SLA-DQB1 – SLA class II histocompatibility antigen, DQ haplotype C beta chain, Sus scrofa [P15982]

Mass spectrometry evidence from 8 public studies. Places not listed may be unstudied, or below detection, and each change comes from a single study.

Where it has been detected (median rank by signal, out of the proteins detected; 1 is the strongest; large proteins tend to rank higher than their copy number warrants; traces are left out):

• proximal colon	rank 160 of 3500 (1 study)
• cecum	rank 210 of 3500 (1 study)
• endometrium	rank 580 of 5100 (1 study)
• lung lower lobe	rank 610 of 3200 (1 study)
• lung upper lobe	rank 690 of 2900 (1 study)
• duodenum	rank 1000 of 3500 (1 study)
• kidney	rank 1100 of 3300 (1 study)
• glomerulus	rank 710 of 1400 (1 study)
• small intestine submucosa	rank 710 of 1300 (1 study)
• vocal fold	rank 800 of 1600 (1 study)
• anterior pituitary cells	rank 2400 of 6400 (1 study)
• pituitary gland	rank 3400 of 6400 (1 study)